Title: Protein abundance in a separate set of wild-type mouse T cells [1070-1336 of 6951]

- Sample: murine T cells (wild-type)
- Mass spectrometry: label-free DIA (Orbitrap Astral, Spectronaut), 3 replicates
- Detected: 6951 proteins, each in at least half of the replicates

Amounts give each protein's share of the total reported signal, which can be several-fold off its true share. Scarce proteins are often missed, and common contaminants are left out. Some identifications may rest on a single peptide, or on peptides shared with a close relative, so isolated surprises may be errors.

- Acaa2, 3-ketoacyl-CoA thiolase, mitochondrial [Q8BWT1]	170 ppm
- Nifk, MKI67 FHA domain-interacting nucleolar phosphoprotein [Q91VE6]	170 ppm
- Rab1b, Ras-related protein Rab-1B [Q9D1G1]	170 ppm
- Tpd52, Tumor protein D52 [Q62393]	170 ppm
- Emb, Embigin [P21995]	170 ppm
- Gps1, COP9 signalosome complex subunit 1 [Q99LD4]	170 ppm
- Sec31a, Protein transport protein Sec31A [Q3UPL0]	170 ppm
- Nup35, Nucleoporin NUP35 [Q8R4R6]	170 ppm
- Upf1, Regulator of nonsense transcripts 1 [Q9EPU0]	170 ppm
- Casp8, Caspase-8 [O89110]	170 ppm
- Pdcd4, Programmed cell death protein 4 [Q61823]	170 ppm
- Eif3j1, Eukaryotic translation initiation factor 3 subunit J-A [Q3UGC7]	170 ppm
- Rnf114, E3 ubiquitin-protein ligase RNF114 [Q9ET26]	170 ppm
- Inpp5f, Phosphatidylinositide phosphatase SAC2 [Q8CDA1]	170 ppm
- Apobec3, DNA dC->dU-editing enzyme APOBEC-3 [Q99J72]	170 ppm
- Map4, Microtubule-associated protein 4 [P27546]	170 ppm
- Cfdp1, Craniofacial development protein 1 [O88271]	170 ppm
- Oat, Ornithine aminotransferase, mitochondrial [P29758]	170 ppm
- Metap2, Methionine aminopeptidase 2 [O08663]	170 ppm
- Kti12, Protein KTI12 homolog [Q9D1R2]	170 ppm
- Mat2b, Methionine adenosyltransferase 2 subunit beta [Q99LB6]	170 ppm
- Smchd1, Structural maintenance of chromosomes flexible hinge domain-containing protein 1 [Q6P5D8]	170 ppm
- Pdap1, 28 kDa heat- and acid-stable phosphoprotein [Q3UHX2]	170 ppm
- Srsf9, Serine/arginine-rich splicing factor 9 [Q9D0B0]	170 ppm
- Rock2, Rho-associated protein kinase 2 [P70336]	170 ppm
- Hnrnpll, Heterogeneous nuclear ribonucleoprotein L-like [Q921F4]	170 ppm
- Ybx3, Y-box-binding protein 3 [Q9JKB3]	170 ppm
- Ttll12, Tubulin--tyrosine ligase-like protein 12 [Q3UDE2]	160 ppm
- Hdgfl2, Hepatoma-derived growth factor-related protein 2 [Q3UMU9]	160 ppm
- Ythdf1, YTH domain-containing family protein 1 [P59326]	160 ppm
- Nae1, NEDD8-activating enzyme E1 regulatory subunit [Q8VBW6]	160 ppm
- Ugp2, UTP--glucose-1-phosphate uridylyltransferase [Q91ZJ5]	160 ppm
- Pygb, Glycogen phosphorylase, brain form [Q8CI94]	160 ppm
- Rbm22, Pre-mRNA-splicing factor RBM22 [Q8BHS3]	160 ppm
- Dnajc9, DnaJ homolog subfamily C member 9 [Q91WN1]	160 ppm
- Zpr1, Zinc finger protein ZPR1 [Q62384]	160 ppm
- Apbb1ip, Amyloid beta A4 precursor protein-binding family B member 1-interacting protein [Q8R5A3]	160 ppm
- Pstpip1, Proline-serine-threonine phosphatase-interacting protein 1 [P97814]	160 ppm
- Efhd2, EF-hand domain-containing protein D2 [Q9D8Y0]	160 ppm
- Pbk, Lymphokine-activated killer T-cell-originated protein kinase [Q9JJ78]	160 ppm
- Plaa, Phospholipase A-2-activating protein [P27612]	160 ppm
- Banf1, Barrier-to-autointegration factor [O54962]	160 ppm
- Abcf1, ATP-binding cassette sub-family F member 1 [Q6P542]	160 ppm
- Eif4g3, Eukaryotic translation initiation factor 4 gamma 3 [Q80XI3]	160 ppm
- Arhgef2, Rho guanine nucleotide exchange factor 2 [Q60875]	160 ppm
- Cat, Catalase [P24270]	160 ppm
- Snx5, Sorting nexin-5 [Q9D8U8]	160 ppm
- Smarcc1, SWI/SNF complex subunit SMARCC1 [P97496]	160 ppm
- Crkl, Crk-like protein [P47941]	160 ppm
- Psmg1, Proteasome assembly chaperone 1 [Q9JK23]	160 ppm
- Pnn, Pinin [O35691]	160 ppm
- Mov10, Putative helicase MOV-10 [P23249]	160 ppm
- Ctnnbl1, Beta-catenin-like protein 1 [Q9CWL8]	160 ppm
- Sp100, Nuclear autoantigen Sp-100 [O35892]	160 ppm
- Hnrnpul1, Heterogeneous nuclear ribonucleoprotein U-like protein 1 [Q8VDM6]	160 ppm
- Oxct1, Succinyl-CoA:3-ketoacid coenzyme A transferase 1, mitochondrial [Q9D0K2]	160 ppm
- Acap1, Arf-GAP with coiled-coil, ANK repeat and PH domain-containing protein 1 [Q8K2H4]	160 ppm
- Sdhb, Succinate dehydrogenase [ubiquinone] iron-sulfur subunit, mitochondrial [Q9CQA3]	160 ppm
- Trip13, Pachytene checkpoint protein 2 homolog [Q3UA06]	160 ppm
- Tial1, Nucleolysin TIAR [P70318]	160 ppm
- FAM120A, Constitutive coactivator of PPAR-gamma-like protein 1 [Q6A0A9]	160 ppm
- Pc, Pyruvate carboxylase, mitochondrial [Q05920]	160 ppm
- Atp5if1, ATPase inhibitor, mitochondrial [O35143]	160 ppm
- Hexa, Beta-hexosaminidase subunit alpha [P29416]	160 ppm
- Mtrex, Exosome RNA helicase MTR4 [Q9CZU3]	160 ppm
- Mob1b/Mob1a, MOB kinase activator 1B [Q8BPB0]	160 ppm
- Zc3hav1, Zinc finger CCCH-type antiviral protein 1 [Q3UPF5]	160 ppm
- Sgta, Small glutamine-rich tetratricopeptide repeat-containing protein alpha [Q8BJU0]	160 ppm
- Tbcd, Tubulin-specific chaperone D [Q8BYA0]	160 ppm
- Wdr18, WD repeat-containing protein 18 [Q4VBE8]	160 ppm
- Aco1, Cytoplasmic aconitate hydratase [P28271]	160 ppm
- Hpf1, Histone PARylation factor 1 [Q8CFE2]	160 ppm
- Fh, Fumarate hydratase, mitochondrial [P97807]	160 ppm
- Spr, Sepiapterin reductase [Q64105]	160 ppm
- Emsy, BRCA2-interacting transcriptional repressor EMSY [Q8BMB0]	160 ppm
- Plod2, Procollagen-lysine,2-oxoglutarate 5-dioxygenase 2 [Q9R0B9]	160 ppm
- Diaph1, Protein diaphanous homolog 1 [O08808]	160 ppm
- Def6, Differentially expressed in FDCP 6 [Q8C2K1]	160 ppm
- Ilf2, Interleukin enhancer-binding factor 2 [Q9CXY6]	160 ppm
- Nop2, 28S rRNA (cytosine-C(5))-methyltransferase [Q922K7]	160 ppm
- Gsto1, Glutathione S-transferase omega-1 [O09131]	160 ppm
- Suclg1, Succinate--CoA ligase [ADP/GDP-forming] subunit alpha, mitochondrial [Q9WUM5]	160 ppm
- Nup88, Nuclear pore complex protein Nup88 [Q8CEC0]	160 ppm
- Gnl3, Guanine nucleotide-binding protein-like 3 [Q8CI11]	160 ppm
- Coro1b, Coronin-1B [Q9WUM3]	150 ppm
- Cpsf7, Cleavage and polyadenylation specificity factor subunit 7 [Q8BTV2]	150 ppm
- Sf3a2, Splicing factor 3A subunit 2 [Q62203]	150 ppm
- Cmas, N-acylneuraminate cytidylyltransferase [Q99KK2]	150 ppm
- Sf3b5, Splicing factor 3B subunit 5 [Q923D4]	150 ppm
- Fip1l1, Pre-mRNA 3'-end-processing factor FIP1 [Q9D824]	150 ppm
- Lypla1, Acyl-protein thioesterase 1 [P97823]	150 ppm
- Rad50, DNA repair protein RAD50 [P70388]	150 ppm
- Arf4, ADP-ribosylation factor 4 [P61750]	150 ppm
- Ctsz, Cathepsin Z [Q9WUU7]	150 ppm
- Gvin1, Interferon-induced very large GTPase 1 [Q80SU7]	150 ppm
- Nfatc2, Nuclear factor of activated T-cells, cytoplasmic 2 [Q60591]	150 ppm
- Inpp5d, Phosphatidylinositol 3,4,5-trisphosphate 5-phosphatase 1 [Q9ES52]	150 ppm
- Chd4, Chromodomain-helicase-DNA-binding protein 4 [Q6PDQ2]	150 ppm
- Alkbh5, RNA demethylase ALKBH5 [Q3TSG4]	150 ppm
- Myef2, Myelin expression factor 2 [Q8C854]	150 ppm
- Gtf2i, General transcription factor II-I [Q9ESZ8]	150 ppm
- Timm9, Mitochondrial import inner membrane translocase subunit Tim9 [Q9WV98]	150 ppm
- Txndc5, Thioredoxin domain-containing protein 5 [Q91W90]	150 ppm
- Nudt21, Cleavage and polyadenylation specificity factor subunit 5 [Q9CQF3]	150 ppm
- Uggt1, UDP-glucose:glycoprotein glucosyltransferase 1 [Q6P5E4]	150 ppm
- Pafah1b1, Platelet-activating factor acetylhydrolase IB subunit beta [P63005]	150 ppm
- Edc4, Enhancer of mRNA-decapping protein 4 [Q3UJB9]	150 ppm
- Arhgef6, Rho guanine nucleotide exchange factor 6 [Q8K4I3]	150 ppm
- Capn2, Calpain-2 catalytic subunit [O08529]	150 ppm
- Cd8b, T-cell surface glycoprotein CD8 beta chain [P10300]	150 ppm
- Gsr, Glutathione reductase, mitochondrial [P47791]	150 ppm
- Sart1, U4/U6.U5 tri-snRNP-associated protein 1 [Q9Z315]	150 ppm
- Rexo2, Oligoribonuclease, mitochondrial [Q9D8S4]	150 ppm
- Smc1a, Structural maintenance of chromosomes protein 1A [Q9CU62]	150 ppm
- Kif11, Kinesin-like protein KIF11 [Q6P9P6]	150 ppm
- Pld3, 5'-3' exonuclease PLD3 [O35405]	150 ppm
- Ist1, IST1 homolog [Q9CX00]	150 ppm
- Lpxn, Leupaxin [Q99N69]	150 ppm
- Frg1, Protein FRG1 [P97376]	150 ppm
- Cdk6, Cyclin-dependent kinase 6 [Q64261]	150 ppm
- Gmds, GDP-mannose 4,6 dehydratase [Q8K0C9]	150 ppm
- Klhl6, Kelch-like protein 6 [Q6V595]	150 ppm
- Prkcd, Protein kinase C delta type [P28867]	150 ppm
- Echs1, Enoyl-CoA hydratase, mitochondrial [Q8BH95]	150 ppm
- Atp6v1e1, V-type proton ATPase subunit E 1 [P50518]	150 ppm
- Sfxn1, Sideroflexin-1 [Q99JR1]	150 ppm
- Purb, Transcriptional regulator protein Pur-beta [O35295]	150 ppm
- Tmed9, Transmembrane emp24 domain-containing protein 9 [Q99KF1]	150 ppm
- Naxe, NAD(P)H-hydrate epimerase [Q8K4Z3]	150 ppm
- Wdr43, WD repeat-containing protein 43 [Q6ZQL4]	150 ppm
- Dnttip2, Deoxynucleotidyltransferase terminal-interacting protein 2 [Q8R2M2]	150 ppm
- Camk4, Calcium/calmodulin-dependent protein kinase type IV [P08414]	150 ppm
- Mrpl12, Large ribosomal subunit protein bL12m [Q9DB15]	150 ppm
- Bcas2, Pre-mRNA-splicing factor SPF27 [Q9D287]	150 ppm
- Poglut2, Protein O-glucosyltransferase 2 [Q9JHP7]	150 ppm
- Arhgap1, Rho GTPase-activating protein 1 [Q5FWK3]	150 ppm
- Gtf2e2, General transcription factor IIE subunit 2 [Q9D902]	150 ppm
- Mybbp1a, Myb-binding protein 1A [Q7TPV4]	150 ppm
- Zcchc8, Zinc finger CCHC domain-containing protein 8 [Q9CYA6]	140 ppm
- Hspbp1, Hsp70-binding protein 1 [Q99P31]	140 ppm
- Atp5po, ATP synthase peripheral stalk subunit OSCP, mitochondrial [Q9DB20]	140 ppm
- Mtco2, Cytochrome c oxidase subunit 2 [P00405]	140 ppm
- Lrrc40, Leucine-rich repeat-containing protein 40 [Q9CRC8]	140 ppm
- Q6PIU9, Uncharacterized protein FLJ45252 homolog	140 ppm
- Rpn2, Dolichyl-diphosphooligosaccharide--protein glycosyltransferase subunit 2 [Q9DBG6]	140 ppm
- Pola1, DNA polymerase alpha catalytic subunit [P33609]	140 ppm
- Gtf2f1, General transcription factor IIF subunit 1 [Q3THK3]	140 ppm
- Egln1, Egl nine homolog 1 [Q91YE3]	140 ppm
- Ubqln2, Ubiquilin-2 [Q9QZM0]	140 ppm
- Clns1a, Methylosome subunit pICln [Q61189]	140 ppm
- Eci1, Enoyl-CoA delta isomerase 1, mitochondrial [P42125]	140 ppm
- Kifc1, Kinesin-like protein KIFC1 [Q9QWT9]	140 ppm
- Nup133, Nuclear pore complex protein Nup133 [Q8R0G9]	140 ppm
- Eppk1, Epiplakin [Q8R0W0]	140 ppm
- Pml, Protein PML [Q60953]	140 ppm
- Nmi, N-myc-interactor [O35309]	140 ppm
- Ubap2, Ubiquitin-associated protein 2 [Q91VX2]	140 ppm
- Rnaseh2c, Ribonuclease H2 subunit C [Q9CQ18]	140 ppm
- Cyc1, Cytochrome c1, heme protein, mitochondrial [Q9D0M3]	140 ppm
- Spcs3, Signal peptidase complex subunit 3 [Q6ZWQ7]	140 ppm
- Gng2, Guanine nucleotide-binding protein G(I)/G(S)/G(O) subunit gamma-2 [P63213]	140 ppm
- Tbc1d15, TBC1 domain family member 15 [Q9CXF4]	140 ppm
- Rad21, Double-strand-break repair protein rad21 homolog [Q61550]	140 ppm
- Bop1, Ribosome biogenesis protein BOP1 [P97452]	140 ppm
- Ap1m1, AP-1 complex subunit mu-1 [P35585]	140 ppm
- Tiprl, TIP41-like protein [Q8BH58]	140 ppm
- Cpsf2, Cleavage and polyadenylation specificity factor subunit 2 [O35218]	140 ppm
- Polr2b, DNA-directed RNA polymerase II subunit RPB2 [Q8CFI7]	140 ppm
- Lsm7, U6 snRNA-associated Sm-like protein LSm7 [Q9CQQ8]	140 ppm
- Slc16a3, Monocarboxylate transporter 4 [P57787]	140 ppm
- Cbr1, Carbonyl reductase [NADPH] 1 [P48758]	140 ppm
- Fen1, Flap endonuclease 1 [P39749]	140 ppm
- Pik3r1, Phosphatidylinositol 3-kinase regulatory subunit alpha [P26450]	140 ppm
- Sdf2l1, Stromal cell-derived factor 2-like protein 1 [Q9ESP1]	140 ppm
- Actl6a, Actin-like protein 6A [Q9Z2N8]	140 ppm
- Smarca4, SWI/SNF-related matrix-associated actin-dependent regulator of chromatin subfamily A member 4 [Q3TKT4]	140 ppm
- Dnajc2, DnaJ homolog subfamily C member 2 [P54103]	140 ppm
- Tbc1d1, TBC1 domain family member 1 [Q60949]	140 ppm
- Atp6v1g1, V-type proton ATPase subunit G 1 [Q9CR51]	140 ppm
- Smarce1, SWI/SNF-related matrix-associated actin-dependent regulator of chromatin subfamily E member 1 [O54941]	140 ppm
- Ppp3cb, Serine/threonine-protein phosphatase 2B catalytic subunit beta isoform [P48453]	140 ppm
- Nup58, Nucleoporin p58/p45 [Q8R332]	140 ppm
- Ikzf1, DNA-binding protein Ikaros [Q03267]	140 ppm
- Etf1, Eukaryotic peptide chain release factor subunit 1 [Q8BWY3]	140 ppm
- Hddc2, 5'-deoxynucleotidase HDDC2 [Q3SXD3]	140 ppm
- Pkn1, Serine/threonine-protein kinase N1 [P70268]	140 ppm
- Hadh, Hydroxyacyl-coenzyme A dehydrogenase, mitochondrial [Q61425]	140 ppm
- Dync1li1, Cytoplasmic dynein 1 light intermediate chain 1 [Q8R1Q8]	140 ppm
- Phf5a, PHD finger-like domain-containing protein 5A [P83870]	140 ppm
- Eif1, Eukaryotic translation initiation factor 1 [P48024]	140 ppm
- Cdk2ap1, Cyclin-dependent kinase 2-associated protein 1 [O35207]	140 ppm
- Nt5c2, Cytosolic purine 5'-nucleotidase [Q3V1L4]	140 ppm
- Ddx27, Probable ATP-dependent RNA helicase DDX27 [Q921N6]	140 ppm
- Atp5pb, ATP synthase peripheral stalk subunit b, mitochondrial [Q9CQQ7]	140 ppm
- Lman2, Vesicular integral-membrane protein VIP36 [Q9DBH5]	140 ppm
- Pycr2, Pyrroline-5-carboxylate reductase 2 [Q922Q4]	140 ppm
- Mocs3, Adenylyltransferase and sulfurtransferase MOCS3 [A2BDX3]	140 ppm
- Serpinb6, Serpin B6 [Q60854]	140 ppm
- Sms, Spermine synthase [P97355]	140 ppm
- Rbbp6, E3 ubiquitin-protein ligase RBBP6 [P97868]	140 ppm
- Ppm1g, Protein phosphatase 1G [Q61074]	140 ppm
- Lsm2, U6 snRNA-associated Sm-like protein LSm2 [O35900]	140 ppm
- Vps26b, Vacuolar protein sorting-associated protein 26B [Q8C0E2]	140 ppm
- Rps6ka1, Ribosomal protein S6 kinase alpha-1 [P18653]	140 ppm
- Atp5pd, ATP synthase peripheral stalk subunit d, mitochondrial [Q9DCX2]	140 ppm
- Atp5mg, ATP synthase F(0) complex subunit g, mitochondrial [Q9CPQ8]	140 ppm
- Zranb2, Zinc finger Ran-binding domain-containing protein 2 [Q9R020]	140 ppm
- Mettl26, Methyltransferase-like 26 [Q9DCS2]	140 ppm
- Kcnab2, Voltage-gated potassium channel subunit beta-2 [P62482]	140 ppm
- Nup50, Nuclear pore complex protein Nup50 [Q9JIH2]	140 ppm
- Pdcl3, Phosducin-like protein 3 [Q8BVF2]	140 ppm
- Zc3h18, Zinc finger CCCH domain-containing protein 18 [Q0P678]	140 ppm
- Rasal3, RAS protein activator like-3 [Q8C2K5]	140 ppm
- Rap1gds1, Rap1 GTPase-GDP dissociation stimulator 1 [E9Q912]	140 ppm
- Polr2e, DNA-directed RNA polymerases I, II, and III subunit RPABC1 [Q80UW8]	140 ppm
- Kif2a, Kinesin-like protein KIF2A [P28740]	140 ppm
- Usp4, Ubiquitin carboxyl-terminal hydrolase 4 [P35123]	140 ppm
- Safb, Scaffold attachment factor B1 [D3YXK2]	140 ppm
- Acaa1a, 3-ketoacyl-CoA thiolase A, peroxisomal [Q921H8]	140 ppm
- Pmpcb, Mitochondrial-processing peptidase subunit beta [Q9CXT8]	140 ppm
- Rbm12, RNA-binding protein 12 [Q8R4X3]	140 ppm
- Unc119b, Protein unc-119 homolog B [Q8C4B4]	140 ppm
- Cdk1, Cyclin-dependent kinase 1 [P11440]	140 ppm
- Snrpf, Small nuclear ribonucleoprotein F [P62307]	140 ppm
- Sqstm1, Sequestosome-1 [Q64337]	140 ppm
- Asrgl1, Isoaspartyl peptidase/L-asparaginase [Q8C0M9]	140 ppm
- Arfgap2, ADP-ribosylation factor GTPase-activating protein 2 [Q99K28]	130 ppm
- Nras, GTPase NRas [P08556]	130 ppm
- Acadvl, Very long-chain specific acyl-CoA dehydrogenase, mitochondrial [P50544]	130 ppm
- Smu1, WD40 repeat-containing protein SMU1 [Q3UKJ7]	130 ppm
- Utp18, U3 small nucleolar RNA-associated protein 18 homolog [Q5SSI6]	130 ppm
- Pdcd10, Programmed cell death protein 10 [Q8VE70]	130 ppm
- Fam98b, Protein FAM98B [Q80VD1]	130 ppm
- Ranbp3, Ran-binding protein 3 [Q9CT10]	130 ppm
- Aldh16a1, Aldehyde dehydrogenase family 16 member A1 [Q571I9]	130 ppm
- Dok2, Docking protein 2 [O70469]	130 ppm
- Snx3, Sorting nexin-3 [O70492]	130 ppm
- Lss, Lanosterol synthase [Q8BLN5]	130 ppm
- Rab8b, Ras-related protein Rab-8B [P61028]	130 ppm
- Usp39, Ubiquitin carboxyl-terminal hydrolase 39 [Q3TIX9]	130 ppm
- Hmga1, High mobility group protein HMG-I/HMG-Y [P17095]	130 ppm
- Eif5b, Eukaryotic translation initiation factor 5B [Q05D44]	130 ppm
- Lman1, Protein ERGIC-53 [Q9D0F3]	130 ppm
- Nup62, Nuclear pore glycoprotein p62 [Q63850]	130 ppm
- Cox17, Cytochrome c oxidase copper chaperone [P56394]	130 ppm
- Rab10, Ras-related protein Rab-10 [P61027]	130 ppm
- Npepps, Puromycin-sensitive aminopeptidase [Q11011]	130 ppm
- Gapvd1, GTPase-activating protein and VPS9 domain-containing protein 1 [Q6PAR5]	130 ppm
- Dnajb11, DnaJ homolog subfamily B member 11 [Q99KV1]	130 ppm
- Rpl22l1, Ribosomal protein eL22-like 1 [Q9D7S7]	130 ppm
- Phpt1, 14 kDa phosphohistidine phosphatase [Q9DAK9]	130 ppm
- Bcap31, B-cell receptor-associated protein 31 [Q61335]	130 ppm
- Pelp1, Proline-, glutamic acid- and leucine-rich protein 1 [Q9DBD5]	130 ppm
- Brca1, Breast cancer type 1 susceptibility protein homolog [P48754]	130 ppm
- Cd44, CD44 antigen [P15379]	130 ppm
- Riox2, Ribosomal oxygenase 2 [Q8CD15]	130 ppm
- Arglu1, Arginine and glutamate-rich protein 1 [Q3UL36]	130 ppm
- Uqcrc1, Cytochrome b-c1 complex subunit 1, mitochondrial [Q9CZ13]	130 ppm
- Polr2a, DNA-directed RNA polymerase II subunit RPB1 [P08775]	130 ppm
- Tsfm, Elongation factor Ts, mitochondrial [Q9CZR8]	130 ppm
- Cwc15, Spliceosome-associated protein CWC15 homolog [Q9JHS9]	130 ppm
- Ppig, Peptidyl-prolyl cis-trans isomerase G [A2AR02]	130 ppm
- Far1, Fatty acyl-CoA reductase 1 [Q922J9]	130 ppm
- Csde1, Cold shock domain-containing protein E1 [Q91W50]	130 ppm
- Anxa4, Annexin A4 [P97429]	130 ppm
- Hsd17b12, Very-long-chain 3-oxoacyl-CoA reductase [O70503]	130 ppm
- Ascc3, Activating signal cointegrator 1 complex subunit 3 [E9PZJ8]	130 ppm